## Tmem278 – Transmembrane protein 278, Mus musculus

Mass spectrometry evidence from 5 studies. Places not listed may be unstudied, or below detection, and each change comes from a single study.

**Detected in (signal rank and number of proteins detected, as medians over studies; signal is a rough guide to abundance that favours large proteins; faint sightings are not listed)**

cortical GFP-negative cells	#2900 of 4700 (1 study)
hippocampus	#4700 of 6800 (1 study)
brain	#6500 of 11000 (1 study)
thalamus	#6100 of 8800 (1 study)
liver	#7300 of 11000 (1 study)

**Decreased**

lysolecithin lesion at 14 dpi vs no injection — corpus callosum of mice — 1.5-fold (n=5)